I79_010366 (Iron-sulfur cluster assembly enzyme ISCU, mitochondrial), Cricetulus griseus

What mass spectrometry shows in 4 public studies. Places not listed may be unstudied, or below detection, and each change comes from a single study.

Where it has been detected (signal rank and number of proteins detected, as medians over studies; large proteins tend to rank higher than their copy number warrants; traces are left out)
  CHO-K1GS cells — #1400 of 4700 (1 study)
  CHO-K1 cells — #1900 of 4400 (3 studies, 1600 to 3300)

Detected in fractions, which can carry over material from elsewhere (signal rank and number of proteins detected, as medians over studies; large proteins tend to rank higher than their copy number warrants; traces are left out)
  CHO cells, subcellular fractions pooled — #1300 of 4600 (1 study)